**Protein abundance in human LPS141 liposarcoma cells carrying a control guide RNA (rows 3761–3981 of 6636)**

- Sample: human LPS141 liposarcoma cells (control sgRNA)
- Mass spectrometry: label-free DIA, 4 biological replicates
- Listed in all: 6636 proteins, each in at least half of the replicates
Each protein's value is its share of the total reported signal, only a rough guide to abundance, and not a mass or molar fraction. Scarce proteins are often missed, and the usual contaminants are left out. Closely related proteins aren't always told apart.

3761. MAGI1, Membrane-associated guanylate kinase, WW and PDZ domain-containing protein 1; 22 ppm
3762. CRELD2, Protein disulfide isomerase CRELD2; 22 ppm
3763. IPO8, Importin-8; 22 ppm
3764. FRYL, Protein furry homolog-like; 22 ppm
3765. TGFB1I1, Transforming growth factor beta-1-induced transcript 1 protein; 22 ppm
3766. DHFR, Dihydrofolate reductase; 22 ppm
3767. PTGES2, Prostaglandin E synthase 2; 22 ppm
3768. CPNE2, Copine-2; 22 ppm
3769. NOL3, Nucleolar protein 3; 22 ppm
3770. NSUN4, 5-cytosine rRNA methyltransferase NSUN4; 22 ppm
3771. MRPL21, Large ribosomal subunit protein bL21m; 22 ppm
3772. INTS13, Integrator complex subunit 13; 22 ppm
3773. MRPL24, Large ribosomal subunit protein uL24m; 22 ppm
3774. MYD88, Myeloid differentiation primary response protein MyD88; 22 ppm
3775. ERCC1, DNA excision repair protein ERCC-1; 22 ppm
3776. UBE2B, Ubiquitin-conjugating enzyme E2 B; 22 ppm
3777. ROBO1, Roundabout homolog 1; 22 ppm
3778. AAMDC, Mth938 domain-containing protein; 22 ppm
3779. MRPS9, Small ribosomal subunit protein uS9m; 22 ppm
3780. TMEM179B, Transmembrane protein 179B; 22 ppm
3781. PIEZO1, Piezo-type mechanosensitive ion channel component 1; 22 ppm
3782. GJA1, Gap junction alpha-1 protein; 22 ppm
3783. HECTD3, E3 ubiquitin-protein ligase HECTD3; 22 ppm
3784. SAMHD1, Deoxynucleoside triphosphate triphosphohydrolase SAMHD1; 22 ppm
3785. NFS1, Cysteine desulfurase; 22 ppm
3786. GCAT, 2-amino-3-ketobutyrate coenzyme A ligase, mitochondrial; 22 ppm
3787. LARP6, La-related protein 6; 22 ppm
3788. SLC39A1, Zinc transporter ZIP1; 22 ppm
3789. NAT14, Probable N-acetyltransferase 14; 22 ppm
3790. UBE4B, Ubiquitin conjugation factor E4 B; 21 ppm
3791. PSD3, PH and SEC7 domain-containing protein 3; 21 ppm
3792. TAP2, Antigen peptide transporter 2; 21 ppm
3793. UGGT2, UDP-glucose:glycoprotein glucosyltransferase 2; 21 ppm
3794. PPP1R21, Protein phosphatase 1 regulatory subunit 21; 21 ppm
3795. FBXO7, F-box only protein 7; 21 ppm
3796. DNAJC1, DnaJ homolog subfamily C member 1; 21 ppm
3797. DCUN1D3, DCN1-like protein 3; 21 ppm
3798. GPR180, Integral membrane protein GPR180; 21 ppm
3799. TCIRG1, V-type proton ATPase 116 kDa subunit a 3; 21 ppm
3800. TANC1, Protein TANC1; 21 ppm
3801. NOTCH2, Neurogenic locus notch homolog protein 2; 21 ppm
3802. COX19, Cytochrome c oxidase assembly protein COX19; 21 ppm
3803. NDUFV2, NADH dehydrogenase [ubiquinone] flavoprotein 2, mitochondrial; 21 ppm
3804. DNASE2, Deoxyribonuclease-2-alpha; 21 ppm
3805. MET, Hepatocyte growth factor receptor; 21 ppm
3806. CLEC11A, C-type lectin domain family 11 member A; 21 ppm
3807. UPF3B, Regulator of nonsense transcripts 3B; 21 ppm
3808. EMC10, ER membrane protein complex subunit 10; 21 ppm
3809. GOLT1B, Vesicle transport protein GOT1B; 21 ppm
3810. GLCE, D-glucuronyl C5-epimerase; 21 ppm
3811. RGPD3/RGPD4, RanBP2-like and GRIP domain-containing protein 3; 21 ppm, found in 2 of 4
3812. RBM33, RNA-binding protein 33; 21 ppm
3813. KIFBP, KIF-binding protein; 21 ppm
3814. BOLA3, BolA-like protein 3; 21 ppm
3815. GTF2H2, General transcription factor IIH subunit 2; 21 ppm
3816. OSBPL8, Oxysterol-binding protein-related protein 8; 21 ppm
3817. PCYOX1L, Prenylcysteine oxidase 1-like; 21 ppm
3818. EHBP1L1, EH domain-binding protein 1-like protein 1; 21 ppm
3819. MIA2, Melanoma inhibitory activity protein 2; 21 ppm
3820. LZTS1, Leucine zipper putative tumor suppressor 1; 21 ppm
3821. TST, Thiosulfate sulfurtransferase; 21 ppm
3822. TBC1D5, TBC1 domain family member 5; 21 ppm
3823. APP, Amyloid-beta precursor protein; 21 ppm
3824. MAP7D3, MAP7 domain-containing protein 3; 21 ppm
3825. FMNL1, Formin-like protein 1; 21 ppm
3826. JTB, Protein JTB; 21 ppm
3827. ACSS2, Acetyl-coenzyme A synthetase, cytoplasmic; 21 ppm
3828. ARSB, Arylsulfatase B; 21 ppm
3829. GTF3C4, General transcription factor 3C polypeptide 4; 21 ppm
3830. MRPL55, Large ribosomal subunit protein mL55; 21 ppm
3831. ARHGEF40, Rho guanine nucleotide exchange factor 40; 21 ppm
3832. WDR55, WD repeat-containing protein 55; 21 ppm
3833. POLD2, DNA polymerase delta subunit 2; 21 ppm
3834. GALK2, N-acetylgalactosamine kinase; 21 ppm
3835. CHD3, Chromodomain-helicase-DNA-binding protein 3; 21 ppm
3836. MTRR, Methionine synthase reductase; 21 ppm
3837. BAP1, Ubiquitin carboxyl-terminal hydrolase BAP1; 21 ppm
3838. HEATR3, HEAT repeat-containing protein 3; 21 ppm
3839. TCF12, Transcription factor 12; 21 ppm
3840. STBD1, Starch-binding domain-containing protein 1; 21 ppm
3841. PRKCD, Protein kinase C delta type; 21 ppm
3842. NDUFA10, NADH dehydrogenase [ubiquinone] 1 alpha subcomplex subunit 10, mitochondrial; 21 ppm
3843. NDE1, Nuclear distribution protein nudE homolog 1; 21 ppm
3844. AASS, Alpha-aminoadipic semialdehyde synthase, mitochondrial; 21 ppm
3845. WASHC2A/WASHC2C, WASH complex subunit 2A; 21 ppm
3846. SRGAP2, SLIT-ROBO Rho GTPase-activating protein 2; 21 ppm
3847. TIMM9, Mitochondrial import inner membrane translocase subunit Tim9; 21 ppm
3848. PRXL2A, Peroxiredoxin-like 2A; 21 ppm
3849. HIP1R, Huntingtin-interacting protein 1-related protein; 21 ppm
3850. SLMAP, Sarcolemmal membrane-associated protein; 21 ppm
3851. SPRY2, Protein sprouty homolog 2; 21 ppm
3852. PDZD11, PDZ domain-containing protein 11; 21 ppm
3853. ZMYND8, MYND-type zinc finger-containing chromatin reader ZMYND8; 21 ppm
3854. ARRDC1, Arrestin domain-containing protein 1; 21 ppm
3855. GPAT3, Glycerol-3-phosphate acyltransferase 3; 21 ppm
3856. MPC1, Mitochondrial pyruvate carrier 1; 21 ppm
3857. USP19, Ubiquitin carboxyl-terminal hydrolase 19; 21 ppm
3858. ELL, RNA polymerase II elongation factor ELL; 21 ppm
3859. LLGL1, Lethal(2) giant larvae protein homolog 1; 21 ppm
3860. ITPR3, Inositol 1,4,5-trisphosphate-gated calcium channel ITPR3; 21 ppm
3861. CHD1, Chromodomain-helicase-DNA-binding protein 1; 21 ppm
3862. ZNF609, Zinc finger protein 609; 21 ppm
3863. USP15, Ubiquitin carboxyl-terminal hydrolase 15; 21 ppm
3864. RINT1, RAD50-interacting protein 1; 21 ppm
3865. DUS3L, tRNA-dihydrouridine(47) synthase [NAD(P)(+)]-like; 21 ppm
3866. FGD4, FYVE, RhoGEF and PH domain-containing protein 4; 21 ppm
3867. RBM7, RNA-binding protein 7; 21 ppm
3868. GSPT2, Eukaryotic peptide chain release factor GTP-binding subunit ERF3B; 21 ppm
3869. NDUFS8, NADH dehydrogenase [ubiquinone] iron-sulfur protein 8, mitochondrial; 21 ppm
3870. UBL7, Ubiquitin-like protein 7; 21 ppm
3871. RYBP, RING1 and YY1-binding protein; 21 ppm
3872. MSI2, RNA-binding protein Musashi homolog 2; 21 ppm
3873. PTP4A2, Protein tyrosine phosphatase type IVA 2; 20 ppm
3874. RIPOR1, Rho family-interacting cell polarization regulator 1; 20 ppm
3875. FBN2, Fibrillin-2; 20 ppm
3876. RAB33B, Ras-related protein Rab-33B; 20 ppm
3877. IRS1, Insulin receptor substrate 1; 20 ppm
3878. LDB1, LIM domain-binding protein 1; 20 ppm
3879. FBXL6, F-box/LRR-repeat protein 6; 20 ppm
3880. NARS2, Asparaginyl-tRNA synthetase; 20 ppm
3881. MRPS35, Small ribosomal subunit protein mS35; 20 ppm
3882. TMEM167B, Protein kish-B; 20 ppm
3883. GRIPAP1, GRIP1-associated protein 1; 20 ppm
3884. PHLDA1, Pleckstrin homology-like domain family A member 1; 20 ppm
3885. CWC27, Spliceosome-associated protein CWC27 homolog; 20 ppm
3886. VAT1L, Synaptic vesicle membrane protein VAT-1 homolog-like; 20 ppm
3887. VTI1B, Vesicle transport through interaction with t-SNAREs homolog 1B; 20 ppm
3888. GSTCD, Glutathione S-transferase C-terminal domain-containing protein; 20 ppm
3889. GLI1, Zinc finger protein GLI1; 20 ppm
3890. AMZ2, Archaemetzincin-2; 20 ppm
3891. DHX29, ATP-dependent RNA helicase DHX29; 20 ppm
3892. MFGE8, Lactadherin; 20 ppm
3893. ATG9A, Autophagy-related protein 9A; 20 ppm
3894. FKBP5, Peptidyl-prolyl cis-trans isomerase FKBP5; 20 ppm
3895. PBRM1, Protein polybromo-1; 20 ppm
3896. TRMT61A, tRNA (adenine(58)-N(1))-methyltransferase catalytic subunit TRMT61A; 20 ppm
3897. FOXJ2, Forkhead box protein J2; 20 ppm
3898. B3GALT6, Beta-1,3-galactosyltransferase 6; 20 ppm
3899. STX17, Syntaxin-17; 20 ppm
3900. ALDH4A1, Delta-1-pyrroline-5-carboxylate dehydrogenase, mitochondrial; 20 ppm
3901. TMED8, Protein TMED8; 20 ppm
3902. TRAM2, Translocating chain-associated membrane protein 2; 20 ppm
3903. XXYLT1, Xyloside xylosyltransferase 1; 20 ppm
3904. POGLUT1, Protein O-glucosyltransferase 1; 20 ppm
3905. C15orf40, UPF0235 protein C15orf40; 20 ppm
3906. CAMK4, Calcium/calmodulin-dependent protein kinase type IV; 20 ppm
3907. EML3, Echinoderm microtubule-associated protein-like 3; 20 ppm
3908. DAXX, Death domain-associated protein 6; 20 ppm
3909. DCAKD, Dephospho-CoA kinase domain-containing protein; 20 ppm
3910. NUBP2, Cytosolic Fe-S cluster assembly factor NUBP2; 20 ppm
3911. RNGTT, mRNA-capping enzyme; 20 ppm
3912. TRIM22, E3 ubiquitin-protein ligase TRIM22; 20 ppm
3913. AP4E1, AP-4 complex subunit epsilon-1; 20 ppm
3914. NOB1, RNA-binding protein NOB1; 20 ppm
3915. P2RX4, P2X purinoceptor 4; 20 ppm
3916. ADD2, Beta-adducin; 20 ppm
3917. SGTB, Small glutamine-rich tetratricopeptide repeat-containing protein beta; 20 ppm
3918. PDCD2, Programmed cell death protein 2; 20 ppm
3919. DPY19L1, Protein C-mannosyl-transferase DPY19L1; 20 ppm
3920. TIMM22, Mitochondrial import inner membrane translocase subunit Tim22; 20 ppm
3921. CCNH, Cyclin-H; 20 ppm
3922. SP1, Transcription factor Sp1; 20 ppm
3923. EHMT2, Histone-lysine N-methyltransferase EHMT2; 20 ppm
3924. KRAS, GTPase KRas; 20 ppm
3925. SLC67A1, Solute carrier family 67 member A1; 20 ppm
3926. PXDN, Peroxidasin homolog; 20 ppm
3927. ARL5B/ARL5A, ADP-ribosylation factor-like protein 5B; 20 ppm
3928. GLUL, Glutamine synthetase; 20 ppm
3929. NDUFAF7, Protein arginine methyltransferase NDUFAF7, mitochondrial; 20 ppm
3930. MTMR9, Myotubularin-related protein 9; 20 ppm
3931. ARMT1, Damage-control phosphatase ARMT1; 20 ppm
3932. ARMH3, Armadillo-like helical domain-containing protein 3; 20 ppm
3933. SH2D4A, SH2 domain-containing protein 4A; 20 ppm
3934. PRKACB, cAMP-dependent protein kinase catalytic subunit beta; 20 ppm
3935. KAT8, Histone acetyltransferase KAT8; 20 ppm
3936. ELP6, Elongator complex protein 6; 20 ppm
3937. REEP4, Receptor expression-enhancing protein 4; 20 ppm
3938. CCDC97, Coiled-coil domain-containing protein 97; 20 ppm
3939. ELP5, Elongator complex protein 5; 20 ppm
3940. MTX3, Metaxin-3; 20 ppm
3941. SMAD2, Mothers against decapentaplegic homolog 2; 20 ppm
3942. RASSF8, Ras association domain-containing protein 8; 20 ppm
3943. BIRC6, Dual E2 ubiquitin-conjugating enzyme/E3 ubiquitin-protein ligase BIRC6; 20 ppm
3944. ACADSB, Short/branched chain specific acyl-CoA dehydrogenase, mitochondrial; 20 ppm
3945. CCDC93, Coiled-coil domain-containing protein 93; 20 ppm
3946. POLD3, DNA polymerase delta subunit 3; 20 ppm
3947. MFN2, Mitofusin-2; 20 ppm
3948. LUC7L3, Luc7-like protein 3; 20 ppm
3949. NSMCE2, E3 SUMO-protein ligase NSE2; 20 ppm
3950. MED4, Mediator of RNA polymerase II transcription subunit 4; 20 ppm
3951. UTP11, Probable U3 small nucleolar RNA-associated protein 11; 20 ppm
3952. BSDC1, BSD domain-containing protein 1; 20 ppm
3953. EDEM3, ER degradation-enhancing alpha-mannosidase-like protein 3; 20 ppm
3954. IMPDH1, Inosine-5'-monophosphate dehydrogenase 1; 20 ppm
3955. CBL, E3 ubiquitin-protein ligase CBL; 20 ppm
3956. RBMX2, RNA-binding motif protein, X-linked 2; 20 ppm
3957. EXD2, Exonuclease 3'-5' domain-containing protein 2; 20 ppm
3958. PTPRU, Receptor-type tyrosine-protein phosphatase U; 20 ppm
3959. GINS3, DNA replication complex GINS protein PSF3; 20 ppm
3960. MED25, Mediator of RNA polymerase II transcription subunit 25; 20 ppm
3961. TBCEL, Tubulin-specific chaperone cofactor E-like protein; 20 ppm
3962. GSTZ1, Maleylacetoacetate isomerase; 20 ppm
3963. GPR89A/GPR89B, Golgi pH regulator A; 20 ppm
3964. RICTOR, Rapamycin-insensitive companion of mTOR; 20 ppm
3965. CDYL, Chromodomain Y-like protein; 19 ppm
3966. RFC1, Replication factor C subunit 1; 19 ppm
3967. ANKH, Mineralization regulator ANKH; 19 ppm
3968. CCNB1, G2/mitotic-specific cyclin-B1; 19 ppm
3969. EIPR1, EARP and GARP complex-interacting protein 1; 19 ppm
3970. ITSN2, Intersectin-2; 19 ppm
3971. THADA, tRNA (32-2'-O)-methyltransferase regulator THADA; 19 ppm
3972. PALS1, Protein PALS1; 19 ppm
3973. MCM3AP, Germinal-center associated nuclear protein; 19 ppm
3974. HDAC6, Protein deacetylase HDAC6; 19 ppm
3975. RWDD1, RWD domain-containing protein 1; 19 ppm
3976. ICMT, Protein-S-isoprenylcysteine O-methyltransferase; 19 ppm
3977. MSMO1, Methylsterol monooxygenase 1; 19 ppm
3978. TRAFD1, TRAF-type zinc finger domain-containing protein 1; 19 ppm
3979. RAB9A, Ras-related protein Rab-9A; 19 ppm
3980. ATP6AP2, Renin receptor; 19 ppm
3981. PDCD2L, Programmed cell death protein 2-like; 19 ppm